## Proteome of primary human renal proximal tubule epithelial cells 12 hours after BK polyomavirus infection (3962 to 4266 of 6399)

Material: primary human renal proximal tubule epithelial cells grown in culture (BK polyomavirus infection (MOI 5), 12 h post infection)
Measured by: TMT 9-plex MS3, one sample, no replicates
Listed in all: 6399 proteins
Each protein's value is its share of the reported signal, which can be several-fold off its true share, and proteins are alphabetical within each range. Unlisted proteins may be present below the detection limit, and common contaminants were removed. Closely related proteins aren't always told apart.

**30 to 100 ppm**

| Gene | Description |
| --- | --- |
| AAMDC | Mth938 domain-containing protein |
| ABI3BP | Target of Nesh-SH3 |
| ACACB | Acetyl-CoA carboxylase 2 |
| ACBD6 | Acyl-CoA-binding domain-containing protein 6 |
| ADGRL2 | Adhesion G protein-coupled receptor L2 |
| AGA | N(4)-(beta-N-acetylglucosaminyl)-L-asparaginase |
| ALG11 | GDP-Man:Man(3)GlcNAc(2)-PP-Dol alpha-1,2-mannosyltransferase |
| AMT | Aminomethyltransferase, mitochondrial |
| ANKRD27 | Ankyrin repeat domain-containing protein 27 |
| ANKRD28 | Serine/threonine-protein phosphatase 6 regulatory ankyrin repeat subunit A |
| ANKRD52 | Serine/threonine-protein phosphatase 6 regulatory ankyrin repeat subunit C |
| AP5M1 | AP-5 complex subunit mu-1 |
| APC | Adenomatous polyposis coli protein |
| ARHGEF10L | Rho guanine nucleotide exchange factor 10-like protein |
| ARMH3 | Armadillo-like helical domain-containing protein 3 |
| ARRB2 | Beta-arrestin-2 |
| ASRGL1 | Isoaspartyl peptidase/L-asparaginase |
| ATF7IP | Activating transcription factor 7-interacting protein 1 |
| ATG3 | Ubiquitin-like-conjugating enzyme ATG3 |
| BAG1 | BAG family molecular chaperone regulator 1 |
| BAIAP2L2 | BAR/IMD domain-containing adapter protein 2-like 2 |
| BBS9 | Protein PTHB1 |
| BLOC1S5 | Biogenesis of lysosome-related organelles complex 1 subunit 5 |
| BORCS8 | BLOC-1-related complex subunit 8 |
| BPGM | Bisphosphoglycerate mutase |
| BPHL | Serine hydrolase BPHL |
| BRD1 | Bromodomain-containing protein 1 |
| C12orf57 | Protein C10 |
| C17orf62 | Essential for reactive oxygen species protein |
| C18orf32 | UPF0729 protein C18orf32 |
| C9orf78 | Splicing factor C9orf78 |
| CALCOCO1 | Calcium-binding and coiled-coil domain-containing protein 1 |
| CANT1 | Soluble calcium-activated nucleotidase 1 |
| CAPN5 | Calpain-5 |
| CBLB | E3 ubiquitin-protein ligase CBL-B |
| CD276 | CD276 antigen |
| CD47 | Leukocyte surface antigen CD47 |
| CD74 | HLA class II histocompatibility antigen gamma chain |
| CD82 | CD82 antigen |
| CDC123 | Translation initiation factor eIF2 assembly protein |
| CDC42EP4 | Cdc42 effector protein 4 |
| CELF2 | CUGBP Elav-like family member 2 |
| CHMP4A | Charged multivesicular body protein 4a |
| CHMP6 | Charged multivesicular body protein 6 |
| CIP2A | Protein CIP2A |
| CLPP | ATP-dependent Clp protease proteolytic subunit, mitochondrial |
| COG6 | Conserved oligomeric Golgi complex subunit 6 |
| COL6A3 | Collagen alpha-3(VI) chain |
| COMMD6 | COMM domain-containing protein 6 |
| CPSF2 | Cleavage and polyadenylation specificity factor subunit 2 |
| CRBN | Protein cereblon |
| CROT | Peroxisomal carnitine O-octanoyltransferase |
| CTBP1 | C-terminal-binding protein 1 |
| CWC22 | Pre-mRNA-splicing factor CWC22 homolog |
| DAPK3 | Death-associated protein kinase 3 |
| DCAKD | Dephospho-CoA kinase domain-containing protein |
| DCK | Deoxycytidine kinase |
| DDA1 | DET1- and DDB1-associated protein 1 |
| DDAH2 | Putative hydrolase DDAH2 |
| DDRGK1 | DDRGK domain-containing protein 1 |
| DDX28 | Probable ATP-dependent RNA helicase DDX28 |
| DDX60 | Probable ATP-dependent RNA helicase DDX60 |
| DENND3 | DENN domain-containing protein 3 |
| DHX32 | Putative pre-mRNA-splicing factor ATP-dependent RNA helicase DHX32 |
| DHX33 | ATP-dependent RNA helicase DHX33 |
| DHX37 | Probable ATP-dependent RNA helicase DHX37 |
| DNAJC21 | DnaJ homolog subfamily C member 21 |
| DRG2 | Developmentally-regulated GTP-binding protein 2 |
| DTWD2 | tRNA-uridine aminocarboxypropyltransferase 2 |
| DYM | Dymeclin |
| EGFR | Epidermal growth factor receptor |
| ENPP4 | Bis(5'-adenosyl)-triphosphatase ENPP4 |
| ENTPD5 | Nucleoside diphosphate phosphatase ENTPD5 |
| EXTL3 | Exostosin-like 3 |
| FARP2 | FERM, ARHGEF and pleckstrin domain-containing protein 2 |
| FAS | Tumor necrosis factor receptor superfamily member 6 |
| FBXL18 | F-box/LRR-repeat protein 18 |
| FBXL6 | F-box/LRR-repeat protein 6 |
| FBXO30 | F-box only protein 30 |
| FERMT1 | Fermitin family homolog 1 |
| FIG4 | Polyphosphoinositide phosphatase |
| FN3K | Fructosamine-3-kinase |
| FOSL2 | Fos-related antigen 2 |
| FRMD4A | FERM domain-containing protein 4A |
| FYN | Tyrosine-protein kinase Fyn |
| GNL3L | Guanine nucleotide-binding protein-like 3-like protein |
| GNPTG | N-acetylglucosamine-1-phosphotransferase subunit gamma |
| GPC6 | Glypican-6 |
| GPNMB | Transmembrane glycoprotein NMB |
| GRB10 | Growth factor receptor-bound protein 10 |
| GTF3C3 | General transcription factor 3C polypeptide 3 |
| HDAC4 | Histone deacetylase 4 |
| HDDC3 | Guanosine-3',5'-bis(diphosphate) 3'-pyrophosphohydrolase MESH1 |
| HERPUD2 | Homocysteine-responsive endoplasmic reticulum-resident ubiquitin-like domain member 2 protein |
| HMG20A | High mobility group protein 20A |
| HMMR | Hyaluronan mediated motility receptor |
| HPS5 | BLOC-2 complex member HPS5 |
| IFIT3 | Interferon-induced protein with tetratricopeptide repeats 3 |
| IFT122 | Intraflagellar transport protein 122 homolog |
| IFT172 | Intraflagellar transport protein 172 homolog |
| IFT88 | Intraflagellar transport protein 88 homolog |
| INO80 | Chromatin-remodeling ATPase INO80 |
| INTS4 | Integrator complex subunit 4 |
| IRF2BP1 | Interferon regulatory factor 2-binding protein 1 |
| IRF2BP2 | Interferon regulatory factor 2-binding protein 2 |
| IRGQ | Immunity-related GTPase family Q protein |
| ITFG1 | T-cell immunomodulatory protein |
| ITGB8 | Integrin beta-8 |
| JAG1 | Protein jagged-1 |
| JMJD1C | Probable JmjC domain-containing histone demethylation protein 2C |
| KCNMA1 | Calcium-activated potassium channel subunit alpha-1 |
| KCTD10 | BTB/POZ domain-containing adapter for CUL3-mediated RhoA degradation protein 3 |
| KDM4B | Lysine-specific demethylase 4B |
| KIF13A | Kinesin-like protein KIF13A |
| KIF16B | Kinesin-like protein KIF16B |
| KMT2D | Histone-lysine N-methyltransferase 2D |
| KNL1 | Outer kinetochore KNL1 complex subunit KNL1 |
| KPNA2 | Importin subunit alpha-1 |
| LAMB2 | Laminin subunit beta-2 |
| LCLAT1 | Lysocardiolipin acyltransferase 1 |
| LENG8 | Leukocyte receptor cluster member 8 |
| LMBRD2 | G-protein coupled receptor-associated protein LMBRD2 |
| LRCH1 | Leucine-rich repeat and calponin homology domain-containing protein 1 |
| LRRC20 | Leucine-rich repeat-containing protein 20 |
| LTBP2 | Latent-transforming growth factor beta-binding protein 2 |
| LZIC | Protein LZIC |
| LZTR1 | Leucine-zipper-like transcriptional regulator 1 |
| MAP3K5 | Mitogen-activated protein kinase kinase kinase 5 |
| MAPKAP1 | Target of rapamycin complex 2 subunit MAPKAP1 |
| MAPKAPK2 | MAP kinase-activated protein kinase 2 |
| MARK3 | MAP/microtubule affinity-regulating kinase 3 |
| MBD1 | Methyl-CpG-binding domain protein 1 |
| MBOAT2 | Membrane-bound glycerophospholipid O-acyltransferase 2 |
| MED13 | Mediator of RNA polymerase II transcription subunit 13 |
| MICALL2 | MICAL-like protein 2 |
| MKRN1 | E3 ubiquitin-protein ligase makorin-1 |
| MLXIP | MLX-interacting protein |
| MORC2 | ATPase MORC2 |
| MRPL20 | Large ribosomal subunit protein bL20m |
| MRPL21 | Large ribosomal subunit protein bL21m |
| MRPS25 | Small ribosomal subunit protein mS25 |
| MT1E | Metallothionein-1E |
| MTERF3 | Transcription termination factor 3, mitochondrial |
| MTMR2 | Phosphatidylinositol-3,5-bisphosphate 3-phosphatase MTMR2 |
| MTRR | Methionine synthase reductase |
| NAA16 | N-alpha-acetyltransferase 16, NatA auxiliary subunit |
| NARS2 | Asparaginyl-tRNA synthetase |
| NCOR2 | Nuclear receptor corepressor 2 |
| NDUFA8 | NADH dehydrogenase [ubiquinone] 1 alpha subcomplex subunit 8 |
| NEDD4 | E3 ubiquitin-protein ligase NEDD4 |
| NENF | Neudesin |
| NES | Nestin |
| NEU1 | Sialidase-1 |
| NFIA | Nuclear factor 1 A-type |
| NID2 | Nidogen-2 |
| NIF3L1 | NIF3-like protein 1 |
| NIP7 | 60S ribosome subunit biogenesis protein NIP7 homolog |
| NOL8 | Nucleolar protein 8 |
| NOP53 | Ribosome biogenesis protein NOP53 |
| NRAS | GTPase NRas |
| NUBP1 | Cytosolic Fe-S cluster assembly factor NUBP1 |
| NUDT21 | Cleavage and polyadenylation specificity factor subunit 5 |
| NUP43 | Nucleoporin Nup43 |
| OARD1 | ADP-ribose glycohydrolase OARD1 |
| OAS3 | 2'-5'-oligoadenylate synthase 3 |
| OGFRL1 | Opioid growth factor receptor-like protein 1 |
| ORC5 | Origin recognition complex subunit 5 |
| OSMR | Oncostatin-M-specific receptor subunit beta |
| P3H2 | Prolyl 3-hydroxylase 2 |
| PAIP2 | Polyadenylate-binding protein-interacting protein 2 |
| PATL1 | Protein PAT1 homolog 1 |
| PCNT | Pericentrin |
| PEX3 | Peroxisomal biogenesis factor 3 |
| PIK3CB | Phosphatidylinositol 4,5-bisphosphate 3-kinase catalytic subunit beta isoform |
| PLCD1 | 1-phosphatidylinositol 4,5-bisphosphate phosphodiesterase delta-1 |
| PLEKHM1 | Pleckstrin homology domain-containing family M member 1 |
| PLXNA1 | Plexin-A1 |
| POLG2 | DNA polymerase subunit gamma-2 |
| POLR1F | DNA-directed RNA polymerase I subunit RPA43 |
| POLR2D | DNA-directed RNA polymerase II subunit RPB4 |
| POLR2I | DNA-directed RNA polymerase II subunit RPB9 |
| PPHLN1 | Periphilin-1 |
| PPP2R2D | Serine/threonine-protein phosphatase 2A 55 kDa regulatory subunit B delta isoform |
| PPP3CC | Serine/threonine-protein phosphatase 2B catalytic subunit gamma isoform |
| PPWD1 | Peptidylprolyl isomerase domain and WD repeat-containing protein 1 |
| PRKCI | Protein kinase C iota type |
| PRKD2 | Serine/threonine-protein kinase D2 |
| PSMF1 | Proteasome inhibitor PI31 subunit |
| PTPN3 | Tyrosine-protein phosphatase non-receptor type 3 |
| PTPRA | Receptor-type tyrosine-protein phosphatase |
| PTPRG | Receptor-type tyrosine-protein phosphatase gamma |
| PTS | 6-pyruvoyl tetrahydrobiopterin synthase |
| PURB | Transcriptional regulator protein Pur-beta |
| PXK | PX domain-containing protein kinase-like protein |
| RAB38 | Ras-related protein Rab-38 |
| RAB4B | Ras-related protein Rab-4B |
| RAB6A | Ras-related protein Rab-6A |
| RAD21 | Double-strand-break repair protein rad21 homolog |
| RALBP1 | RalA-binding protein 1 |
| RALGAPA1 | Ral GTPase-activating protein subunit alpha-1 |
| RANBP9 | Ran-binding protein 9 |
| RBBP9 | Serine hydrolase RBBP9 |
| RBIS | Ribosomal biogenesis factor |
| RBM5 | RNA-binding protein 5 |
| RBMS2 | RNA-binding motif, single-stranded-interacting protein 2 |
| RBPMS | RNA-binding protein with multiple splicing |
| RDH14 | Retinol dehydrogenase 14 |
| REXO1 | RNA exonuclease 1 homolog |
| RFX5 | DNA-binding protein RFX5 |
| RHOB | Rho-related GTP-binding protein RhoB |
| RHOF | Rho-related GTP-binding protein RhoF |
| RNF114 | E3 ubiquitin-protein ligase RNF114 |
| RPAP2 | Putative RNA polymerase II subunit B1 CTD phosphatase RPAP2 |
| RPL39 | Large ribosomal subunit protein eL39 |
| RPP30 | Ribonuclease P protein subunit p30 |
| RPP40 | Ribonuclease P protein subunit p40 |
| RPRD1A | Regulation of nuclear pre-mRNA domain-containing protein 1A |
| RPS4Y1 | Small ribosomal subunit protein eS4, Y isoform 1 |
| RTN3 | Reticulon-3 |
| RXRB | Retinoic acid receptor RXR-beta |
| SAAL1 | Protein SAAL1 |
| SBF2 | Myotubularin-related protein 13 |
| SCAF1 | Splicing factor, arginine/serine-rich 19 |
| SCFD2 | Sec1 family domain-containing protein 2 |
| SELENOO | Protein adenylyltransferase SelO, mitochondrial |
| SEPSECS | O-phosphoseryl-tRNA(Sec) selenium transferase |
| SF3A3 | Splicing factor 3A subunit 3 |
| SLC25A15 | Mitochondrial ornithine transporter 1 |
| SLC25A46 | Mitochondrial outer membrane protein SLC25A46 |
| SLC2A2 | Solute carrier family 2, facilitated glucose transporter member 2 |
| SLC30A9 | Proton-coupled zinc antiporter SLC30A9, mitochondrial |
| SLC3A1 | Amino acid transporter heavy chain SLC3A1 |
| SLC4A1AP | Kanadaptin |
| SLC4A4 | Electrogenic sodium bicarbonate cotransporter 1 |
| SLC6A8 | Sodium- and chloride-dependent creatine transporter 1 |
| SLX4 | Structure-specific endonuclease subunit SLX4 |
| SMAP | Small acidic protein |
| SMG9 | Nonsense-mediated mRNA decay factor SMG9 |
| SMPDL3A | Cyclic GMP-AMP phosphodiesterase SMPDL3A |
| SNCG | Gamma-synuclein |
| SNRPC | U1 small nuclear ribonucleoprotein C |
| SNX24 | Sorting nexin-24 |
| SNX33 | Sorting nexin-33 |
| SNX7 | Sorting nexin-7 |
| SOWAHC | Ankyrin repeat domain-containing protein SOWAHC |
| SOX4 | Transcription factor SOX-4 |
| SPATS2 | Spermatogenesis-associated serine-rich protein 2 |
| SPINT1 | Kunitz-type protease inhibitor 1 |
| SPRYD4 | SPRY domain-containing protein 4 |
| SREBF2 | Sterol regulatory element-binding protein 2 |
| SRPK2 | SRSF protein kinase 2 |
| SRSF8 | Serine/arginine-rich splicing factor 8 |
| STAG2 | Cohesin subunit SA-2 |
| STARD7 | StAR-related lipid transfer protein 7, mitochondrial |
| STAT2 | Signal transducer and activator of transcription 2 |
| STK26 | Serine/threonine-protein kinase 26 |
| STX2 | Syntaxin-2 |
| STX8 | Syntaxin-8 |
| STXBP4 | Syntaxin-binding protein 4 |
| SUCO | SUN domain-containing ossification factor |
| SUMO2 | Small ubiquitin-related modifier 2 |
| SUZ12 | Polycomb protein SUZ12 |
| TAB2 | TGF-beta-activated kinase 1 and MAP3K7-binding protein 2 |
| TACC3 | Transforming acidic coiled-coil-containing protein 3 |
| TAF4 | Transcription initiation factor TFIID subunit 4 |
| TAF7 | Transcription initiation factor TFIID subunit 7 |
| TATDN3 | Deoxyribonuclease TATDN3 |
| TBC1D7 | TBC1 domain family member 7 |
| TBL1X | F-box-like/WD repeat-containing protein TBL1X |
| TCAF1 | TRPM8 channel-associated factor 1 |
| TEAD3 | Transcriptional enhancer factor TEF-5 |
| THOC3 | THO complex subunit 3 |
| TIMM17A | Mitochondrial import inner membrane translocase subunit Tim17-A |
| TIMM21 | Mitochondrial import inner membrane translocase subunit Tim21 |
| TMEM19 | Transmembrane protein 19 |
| TMEM63B | Mechanosensitive cation channel TMEM63B |
| TMEM87B | Transmembrane protein 87B |
| TOE1 | Target of EGR1 protein 1 |
| TOP3B | DNA topoisomerase 3-beta-1 |
| TRAF3IP1 | TRAF3-interacting protein 1 |
| TRAPPC10 | Trafficking protein particle complex subunit 10 |
| TRIM16 | Tripartite motif-containing protein 16 |
| TRIM55 | Tripartite motif-containing protein 55 |
| TRUB1 | Pseudouridylate synthase TRUB1 |
| TSC22D1 | TSC22 domain family protein 1 |
| TSN | Translin |
| TSSC4 | U5 small nuclear ribonucleoprotein TSSC4 |
| TUBG1 | Tubulin gamma-1 chain |
| TXNIP | Thioredoxin-interacting protein |
| UBN1 | Ubinuclein-1 |
| UBXN7 | UBX domain-containing protein 7 |
| USP33 | Ubiquitin carboxyl-terminal hydrolase 33 |
| XAB2 | Pre-mRNA-splicing factor SYF1 |
| XPNPEP3 | Xaa-Pro aminopeptidase 3 |
| YBEY | Endoribonuclease YbeY |
| ZFP91 | E3 ubiquitin-protein ligase ZFP91 |
| ZFYVE1 | Zinc finger FYVE domain-containing protein 1 |
| ZFYVE26 | Zinc finger FYVE domain-containing protein 26 |
| ZMAT2 | Zinc finger matrin-type protein 2 |
| ZMYM3 | Zinc finger MYM-type protein 3 |
| ZMYND11 | Zinc finger MYND domain-containing protein 11 |
| ZNF22 | Zinc finger protein 22 |
| ZNF592 | Zinc finger protein 592 |
| ZNF598 | E3 ubiquitin-protein ligase ZNF598 |
| ZNF609 | Zinc finger protein 609 |